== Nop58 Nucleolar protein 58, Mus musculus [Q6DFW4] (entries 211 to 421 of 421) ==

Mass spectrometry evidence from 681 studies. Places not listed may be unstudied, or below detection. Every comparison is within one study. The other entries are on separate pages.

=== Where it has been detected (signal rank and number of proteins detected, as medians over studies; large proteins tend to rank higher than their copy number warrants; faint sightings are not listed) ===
  back skin dermis; rank 950 of 1900 (1 study)
  granulosa cells; rank 1200 of 3200 (1 study)
  liver; rank 1600 of 5100 (79 studies, middle half 1300 to 1900)
  bone marrow neutrophils; rank 1400 of 4000 (3 studies, 1200 to 1600)
  colon; rank 1300 of 3700 (10 studies, middle half 1200 to 1900)
  skin; rank 1100 of 2600 (4 studies, 980 to 1400)
  thoracic aorta; rank 2000 of 7900 (1 study)
  gonadal white adipocytes; rank 2000 of 7600 (1 study)
  cecum; rank 1500 of 4200 (1 study)
  abscess interface (Mus musculus with Staphylococcus aureus); rank 1100 of 2200 (1 study)
  Hoxb8-derived macrophages; rank 1700 of 5100 (2 studies, 1400 to 1900)
  intestinal crypts; rank 1400 of 3800 (2 studies, 590 to 2300)
  synovial fluid cells; rank 1400 of 3100 (1 study)
  liver endothelial cells; rank 1600 of 4100 (1 study)
  embryonic cerebral cortex; rank 1900 of 6200 (2 studies, 1700 to 2100)
  dorsal root ganglion macrophages; rank 1100 of 1900 (1 study)
  intestine; rank 2200 of 7600 (3 studies, 1800 to 3200)
  prefrontal cortex; rank 1900 of 5600 (4 studies, 1000 to 3500)
  calvarial osteoblasts; rank 1800 of 4800 (1 study)
  heart left ventricle; rank 1600 of 4000 (2 studies, 1400 to 1800)
  colon enterocytes; rank 980 of 1500 (1 study)
  full-grown oocytes; rank 1700 of 4200 (1 study)
  hippocampal neurons; rank 2200 of 7300 (2 studies, 2000 to 2500)
  lung; rank 2000 of 5800 (17 studies, middle half 1700 to 2400)
  induced regulatory T cells; rank 1600 of 3800 (1 study)
  dorsal root ganglion; rank 2400 of 7900 (3 studies, 1900 to 2900)
  kidney; rank 2000 of 5800 (20 studies, middle half 1400 to 2500)
  forearm bone; rank 2200 of 6400 (1 study)
  8-cell embryo; rank 1700 of 3900 (2 studies, 1500 to 1900)
  hypothalamus; rank 2100 of 6200 (6 studies, 1000 to 2800)
  prostate; rank 1500 of 3100 (2 studies, 1400 to 1600)
  Hoxb8-derived neutrophils; rank 1700 of 3900 (1 study)
  astrocytes; rank 2300 of 6800 (2 studies, 2200 to 2400)
  adipose tissue; rank 2200 of 6500 (1 study)
  calvaria; rank 1900 of 4600 (1 study)
  cerebral cortex; rank 2300 of 6300 (11 studies, middle half 2100 to 3100)
  kidney cortex; rank 1200 of 1800 (1 study)
  thalamus; rank 2700 of 8800 (1 study)
  cortical astrocytes; rank 2300 of 6500 (1 study)
  bone marrow-derived dendritic cells (Mus musculus with Murine coronavirus); rank 1400 of 2600 (1 study)
  gonadal adipose tissue; rank 2300 of 6400 (1 study)
  pelvis; rank 2300 of 6100 (1 study)
  sublingual gland; rank 1800 of 3900 (1 study)
  brain endothelial cells; rank 1900 of 4300 (5 studies, 1400 to 3000)
  submandibular gland; rank 1800 of 3900 (1 study)
  sciatic nerve; rank 2400 of 6700 (4 studies, 1800 to 2900)
  hippocampal CA pyramidal cell layer; rank 1800 of 3800 (1 study)
  nucleus pulposus; rank 2000 of 4300 (1 study)
  bone marrow-derived macrophages (Mus musculus with Mycobacterium avium); rank 1400 of 2100 (1 study)
  dentate gyrus; rank 2100 of 4700 (1 study)
  skeletal muscle; rank 2100 of 4600 (5 studies, 1300 to 2300)
  hippocampus; rank 2200 of 4800 (27 studies, middle half 2000 to 2600)
  oocytes and preimplantation embryos; rank 1600 of 2600 (1 study)
  blood myeloid cells; rank 2400 of 6000 (1 study)
  subcutaneous white adipose tissue; rank 2600 of 7100 (2 studies, 2400 to 2800)
  ventral tegmental area; rank 1800 of 3200 (1 study)
  cardiomyocytes; rank 2400 of 5800 (2 studies, 1900 to 2900)
  aortic root; rank 1600 of 2400 (1 study)
  brain; rank 2500 of 5800 (29 studies, middle half 2000 to 2800)
  epididymal white adipose tissue; rank 2400 of 5500 (4 studies, 1600 to 3800)
  aorta; rank 2200 of 4600 (2 studies)
  tendon; rank 2000 of 3600 (1 study)
  femur; rank 2700 of 6200 (1 study)
  muscle-tendon junction; rank 2000 of 3400 (1 study)
  brainstem; rank 2400 of 5000 (2 studies, 2000 to 2800)
  left ventricle; rank 2500 of 5000 (2 studies, 2100 to 2900)
  striatum; rank 2800 of 6100 (6 studies, 1200 to 4800)
  tibialis anterior muscle; rank 2000 of 3000 (1 study)
  circle of Willis; rank 2300 of 4000 (1 study)
  spinal cord; rank 2100 of 3500 (3 studies, 1800 to 3000)
  sperm; rank 2500 of 4600 (2 studies, 1900 to 3000)
  muscle; rank 2200 of 3500 (2 studies, 2000 to 2400)
  subcutaneous adipose tissue; rank 3000 of 6200 (2 studies, 1800 to 4200)
  soleus muscle; rank 2700 of 5000 (3 studies, 2100 to 2900)
  heart; rank 2700 of 4800 (15 studies, middle half 2300 to 2900)
  kidney tubules; rank 3100 of 6100 (2 studies, 3000 to 3200)
  brown adipose tissue; rank 3100 of 6000 (5 studies, 2700 to 4100)
  KP-1 cells; rank 2400 of 3600 (1 study)
  cortico-hippocampal neurons; rank 2600 of 3800 (1 study)
  cortex; rank 2900 of 4200 (1 study)
  gastrocnemius muscle; rank 3000 of 4700 (2 studies, 2700 to 3400)
  visceral adipose tissue; rank 4300 of 8700 (1 study)

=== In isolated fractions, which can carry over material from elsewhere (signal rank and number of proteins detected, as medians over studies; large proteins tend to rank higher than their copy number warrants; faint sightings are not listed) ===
  pluripotent stem cells, chromatin; rank 53 of 5600 (1 study)
  early differentiated embryonic stem cells, chromatin; rank 110 of 4200 (1 study)
  epiblast stem cells, chromatin; rank 110 of 4000 (1 study)
  embryonic stem cells, nucleus; rank 110 of 4200 (3 studies, 94 to 460)
  embryonic stem cells, mitotic chromosomes; rank 110 of 3100 (1 study)
  embryonic stem cells, chromatin; rank 130 of 3400 (6 studies, 67 to 190)
  liver, pericentric heterochromatin; rank 110 of 2100 (1 study)
  induced regulatory T cells, cell surface; rank 120 of 2400 (1 study)
  Neuro-2a cells, insoluble fraction; rank 77 of 800 (1 study)
  forebrain excitatory neurons, nucleus; rank 150 of 2100 (1 study)
  embryonic stem cells, nuclear extract; rank 190 of 3200 (2 studies, 130 to 260)
  embryonic fibroblasts, chromatin gradient fraction 4; rank 210 of 1900 (1 study)
  leptotene/zygotene spermatocytes, chromatin; rank 200 of 1700 (1 study)
  liver, nucleus; rank 270 of 2800 (1 study)
  pancreas, soluble fraction; rank 330 of 4000 (1 study)
  retina outer nuclear layer, outer nuclear layer; rank 310 of 3200 (1 study)
  hepatic stellate cells, membranes; rank 370 of 3900 (1 study)
  bone marrow, membranes; rank 570 of 8500 (1 study)
  mesothelial cells, membranes; rank 480 of 6000 (1 study)
  pachytene/diplotene/diakinesis spermatocytes, chromatin; rank 280 of 2000 (1 study)
  embryonic fibroblasts, chromatin gradient fraction 2; rank 280 of 1900 (1 study)
  iKras PDAC cells, RNA-bound proteins (OOPS interface); rank 330 of 2200 (1 study)
  brain, pericentric heterochromatin; rank 380 of 2800 (1 study)
  C2C12 cells, nucleus; rank 620 of 5800 (1 study)
  small intestinal epithelial cells, membranes; rank 660 of 6400 (1 study)
  pancreas, extracellular matrix-enriched fraction; rank 330 of 1200 (1 study)
  brain, nucleus; rank 520 of 3100 (1 study)
  bone marrow, cytoplasm; rank 810 of 7300 (1 study)
  liver, nuclear extract; rank 960 of 6500 (1 study)
  embryonic stem cells, cytosol; rank 770 of 3300 (1 study)
  spinal cord, insoluble fraction; rank 870 of 3800 (1 study)
  bone marrow-derived dendritic cells, phagosomes; rank 670 of 2300 (1 study)
  retina, membranes; rank 980 of 4200 (1 study)
  mesothelial cells, cytosol; rank 1000 of 4200 (1 study)
  cortical neuron soma, soma; rank 1200 of 5800 (1 study)
  T-cell blasts, exosomes; rank 950 of 3500 (1 study)
  stem cells, chromatin; rank 1100 of 4300 (1 study)
  brain microvessels, microvascular fragments; rank 1700 of 9100 (1 study)
  small intestinal epithelial cells, cytosol; rank 1400 of 4900 (1 study)
  gonadal white adipocytes, culture medium; rank 1800 of 6900 (1 study)
  lung, nuclear extract; rank 2000 of 7400 (1 study)
  cerebral cortex, synaptoneurosomes; rank 2400 of 8600 (1 study)

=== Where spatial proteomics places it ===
  nucleus; liver, RAW264.7 cells
  nucleus, non-chromatin; E14TG2a cells

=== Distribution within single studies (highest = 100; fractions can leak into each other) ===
  liver 100, kidney 48, brain 40
  blastocyst 100, morula 58, 8-cell embryo 38, 4-cell embryo 22, down to late 1-cell embryo 13
  liver pericentric heterochromatin 100, liver nucleus 28, brain pericentric heterochromatin 16, brain nucleus 9
  microglia 100, BV-2 cells 48, cultured microglia 29
  liver 100, kidney 68, brain 58
  large intestine 100, stomach 93, small intestine 83, liver 66, down to skeletal muscle 28
  paw skin 100, dorsal root ganglion 45, dorsal spinal cord 38, sciatic nerve 34
  fractions of neural stem cells: nucleus 100, whole 10, cytosol 9
  fractions of 4T1 cells: small extracellular vesicles 100, large extracellular vesicles 52, 2800 g pellet 40, blebbisomes 37, down to motile vesicles 3

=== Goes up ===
  mouse oocytes and preimplantation embryos; 8-cell embryo vs 4-cell embryo: 1.7-fold (n=3)
  blastocysts from C57BL/6J female x PWK/PhJ male mice, cultured in vitro from 8-cell embryos vs full-grown oocytes of C57BL/6J female mice; blastocyst vs full-grown oocyte: 39-fold (n=2)
  decellularized extracellular matrix of colon from mice; DSS colitis day 80 vs healthy: 1.6-fold (n=5)
  mouse embryonic fibroblasts and early iPSC colonies during reprogramming with Yamanaka factors; CYLD-deficient vs wild-type, day 4 of reprogramming: 1.8-fold (n=3)
  hearts of 26-day-old Bud23 fl/fl mice; Bud23 knockout (Mck-Cre) vs Cre-negative littermate control: 2.1-fold (n=3)
  heart tissue of mice; heterozygous Chchd10 mutant knock-in vs wild type: 1.3-fold (n=4)
  NP-40 soluble fraction of left ventricles of 14-17 week old mice; Rbm20 P635L knock-in vs wild type: 1.3-fold (n=6)
  NP-40 soluble fraction of left ventricles of 14-17 week old mice; Rbm20 R636Q knock-in vs wild type: 1.5-fold (n=6)
  mouse HL-1 cardiomyocyte cells; hypoxia (10% O2) 48 h vs normoxia: 1.5-fold (n=3)
  kidney of adult mice; unilateral ureteral obstruction vs sham operation: 6.4-fold (n=5)
  Slc33a1 knockout KPK mouse lung cancer cells; Slc33a1 knockout with empty vector vs Slc33a1 cDNA add-back: 1.3-fold (n=3)
  liver of mice; liver-specific Lonp1 knockout vs wild type: 1.9-fold (n=3)
  mouse MBEC4 brain microvascular endothelial cells; low arginine vs normal arginine medium, both with DMSO: 1.5-fold (n=3)
  allograft tumors of mouse melanoma cells grown in C57BL/6 mice; Ndufs4 knockout vs non-targeting control: 1.4-fold (n=4)
  oocyte-like cells (mini-oocytes) induced in culture from mouse embryonic stem cells vs fully grown oocytes collected from ovaries of mice; 4F mini-oocytes (day 21) vs in vivo fully grown oocytes: 2.7-fold (n=3)
  oocyte-like cells (mini-oocytes) induced in culture from mouse embryonic stem cells vs fully grown oocytes collected from ovaries of mice; 8F mini-oocytes (day 21) vs in vivo fully grown oocytes: 2.8-fold (n=3)
  mouse NIH/3T3 fibroblasts; cycloheximide vs control: 1.6-fold (n=4)
  primary hepatocytes isolated from liver of adult male C57BL/6NTac mice and 2D-cultured vs liver of adult male C57BL/6NTac mice; 24 h 2D culture of primary hepatocytes vs whole liver: 1.8-fold (n=8)
  phagosomes isolated from RAW264.7 mouse macrophages; IFN-γ activation vs resting: 2.2-fold (n=3)
  right ventricle of mice; Pkp2 conditional knockout vs control: 1.7-fold (n=5)

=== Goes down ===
  secreted proteins in concentrated culture supernatant of mouse 9091 pancreatic cancer cells; trametinib plus nintedanib (3 days) vs untreated: 4-fold (n=3)
  brain of C57BL/6J mice; 4 weeks vs 1 week of age: 1.6-fold (n=9)
  EpCAM+ colonic epithelial cells sorted from distal colon of C57BL/6 mice; C. rodentium-attached vs non-attached cells, wild-type infection at 6 dpi: 1.4-fold (n=3)
  neutrophils differentiated from mouse Hoxb8 cells for 4 days vs mouse Hoxb8 cell-derived progenitors, before differentiation; day 4 neutrophils vs day 0 progenitors, control cells: 2.2-fold (n=3)
  mini-gut organoids grown from mouse Lgr5+ intestinal stem cells in Matrigel; differentiated enterocyte-like state (Wnt inhibition with IWP-2) vs crypt-like state (Wnt stimulation with CHIR99021): 1.9-fold (n=3)
  mini-gut organoids grown in Matrigel from mouse Lgr5+ intestinal stem cells; differentiated (Wnt inhibition, IWP-2) vs crypt-like (Wnt stimulation, CHIR99021): 1.9-fold (n=3)
  kidney of C57BL/6J mice; 4 weeks vs 1 week of age: 1.9-fold (n=10)
  cultured primary mouse mast cells; IgE and IL-4 vs untreated: 1.6-fold (n=4)
  neocortex lysate of CD-1 mice; E15.5 vs E14: 1.5-fold (n=3)
  oocytes isolated from mouse ovaries; postnatal day 5 vs day 2: 2.8-fold (n=6)
  oocytes isolated from mouse ovaries; postnatal day 15 vs day 10: 1.8-fold (n=6)
  retinas of young adult C57BL/6J mice raised in the dark until P28 then in cyclic light; rd10 retinal degeneration vs wild type: 1.7-fold (n=6)
  flow-sorted splenic CD4+ T cells from Plasmodium chabaudi-infected mice at day 6 of infection; activated (CD11a-positive) vs control (CD11a-negative) CD4+ T cells, in wild-type mice: 1.9-fold (n=3)
  flow-sorted splenic CD4+ T cells from Plasmodium chabaudi-infected mice at day 6 of infection; activated (CD11a-positive) vs control (CD11a-negative) CD4+ T cells, in P2rx7 knockout mice: 2.2-fold (n=3)

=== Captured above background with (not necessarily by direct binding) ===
  brain tissue of wild-type and R6/2 Huntington's disease model mice, co-immunoprecipitation; anti-RBM5 rabbit antibody pull-down vs no-antibody control, wild type: quantified only in WT RBM5 rabbit Ab (n=4)
  anti-GFP pull-downs from mouse CAD cells; IRSp53-GFP pull-down vs GFP alone, both untreated: 5.2-fold (n=5)
  streptavidin pull-downs of BirA*-fusion proximity labeling in mouse embryonic fibroblasts (MEFs); BirA*-Roquin-1 pull-down vs BirA* alone: 2.9-fold (n=4)
  anti-FLAG pull-downs from Atg7 knockout mouse embryonic fibroblasts; ATG7(2) pull-down vs empty vector pull-down: quantified only in ATG7(2) bait (n=3)
  streptavidin pull-downs of EdU-labelled DNA-bound proteins from murine polyomavirus-infected C57 mouse embryonic fibroblasts; EdU pulse-chase (2 h) vs DMSO control with 2 h chase: 5.3-fold (n=5)
  EU-RNA click-chemistry pull-downs from mouse embryonic stem cells; EU-labelled vs no-EU control, 0 h of NANOG degradation: 3-fold (n=3)
  EU-RNA click-chemistry pull-downs from mouse embryonic stem cells; EU-labelled vs no-EU control, 2 h of NANOG degradation: 2.2-fold (n=3)
  streptavidin pull-downs from mouse embryonic stem cells; mTurbo-RBM7 (10 min biotin) vs untagged cells (10 min biotin): 3-fold (n=3)
  pull-downs from nucleolar fractions of livers of wild-type mice vs pull-downs from pooled nucleoplasmic and nucleolar fractions of livers of wild-type mice; BMAL1 pull-down vs IgG, nucleolar fraction at ZT8: 2.7-fold (n=4)
  RNA pull-downs from mouse Neuro-2a cells; let-7c pull-down vs negative control RNA pull-down: 5.7-fold (n=3)
  RNA pull-downs from mouse Neuro-2a cells; let-7c pull-down vs beads alone: 8.1-fold (n=3)
  streptavidin pull-downs of biotinylated proteins from S-phase synchronized mouse NIH3T3 cells; POLE3-TurboID pull-down vs control: 7.9-fold (n=2)
  streptavidin pull-downs of biotinylated proteins from S-phase synchronized mouse NIH3T3 cells; POLE4-TurboID pull-down vs control: 3.5-fold (n=2)
  anti-EED pull-downs from mouse trophoblast stem cells; EED pull-down from wild-type vs Eed knockout cells: 2.6-fold (n=3)

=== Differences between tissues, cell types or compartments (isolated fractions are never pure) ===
  extracellular vesicles from mouse 4T1 breast cancer cells; MoVes vs small EVs: 34-fold lower (n=3)
  extracellular vesicles from mouse 4T1 breast cancer cells; MoVes vs large EVs: 23-fold lower (n=3)
  Mus musculus; brain capillary fraction vs whole brain lysate: 2.1-fold higher (n=4)
  Mus musculus; isolated brain endothelial cells vs full brain tissue: 6.7-fold higher (n=4)
  Mus musculus nucleus; oligodendrocyte nuclei vs neuronal nuclei: 2.1-fold lower (n=4)
  Mus musculus; dentate gyrus granule cells vs CA pyramidal cells: 2.2-fold higher (n=2)
  Mus musculus; distal vs proximal colon epithelium: 1.6-fold higher (n=4)
  Mus musculus; villi vs crypts, both pair-fed: 2-fold lower (n=7)
  Mus musculus nuclear extract; kidney vs liver, ZT4: 3.9-fold lower (n=3)
  Mus musculus nuclear extract; kidney vs liver, ZT7: 2.1-fold lower (n=3)
  Mus musculus; Lgr5-high cells vs Lgr5-low cells: 1.9-fold higher (n=12)
  Mus musculus; liver vs brain: 2.5-fold higher (n=2)
  Mus musculus; liver vs brain: 1.7-fold higher (n=2)
  Mus musculus nuclear extract; lung vs liver, ZT7: 6-fold lower (n=3)
  mouse neural stem cells; nucleus vs whole cell input: 10-fold higher (n=4)
  mouse neural stem cells; nucleus vs cytosol: 10-fold higher (n=4)
  Mus musculus; outer nuclear layer vs photoreceptor segments, in control mice: 12-fold higher (n=6)
  Mus musculus T-cell blasts; TIS vs parental cell lysate: 19-fold lower (n=3)
  Mus musculus T-cell blasts; exosomes vs parental cell lysate: 2.8-fold lower (n=3)
  Mus musculus T-cell blasts; TIS vs parental cell lysate: 5.2-fold lower (n=3)
  Mus musculus T-cell blasts; exosomes vs parental cell lysate: 3.3-fold lower (n=3)

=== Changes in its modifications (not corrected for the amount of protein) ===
  S304 phosphorylation (Q6DFW4): mouse NIH3T3 cell clones stably expressing human Erk1; day 3 vs day 1 after plating, Erk1 R84H: 7.4-fold higher (n=3)
  S304 phosphorylation (Q6DFW4): mouse NIH3T3 cell clones stably expressing human Erk1; day 3 vs day 1 after plating, Erk1 R84S: 2.7-fold higher (n=3)
  S407 phosphorylation (Q6DFW4): mouse Ba/F3 pro-B cells expressing JAK2; JAK2 V617F vs wild-type JAK2, both untreated: 2-fold lower (n=4)
  S407 phosphorylation (Q6DFW4): mouse Ba/F3 pro-B cells expressing JAK2; ruxolitinib and EPO vs EPO alone, wild-type JAK2: 2.2-fold lower (n=4)
  S509 phosphorylation (Q6DFW4): liver of adult male mice refed for 4 h after an 18 h fast; hepatocyte-specific Lkb1 knockout vs wild type, refed state: 3.8-fold higher (n=3)
  S521 phosphorylation (Q6DFW4): mouse NIH3T3 cell clones stably expressing human Erk1; day 3 vs day 1 after plating, wild-type Erk1: 1.9-fold lower (n=3)
  S521 phosphorylation (Q6DFW4): striatum of mice; low dose SKF vs vehicle: 4.9-fold lower (n=4)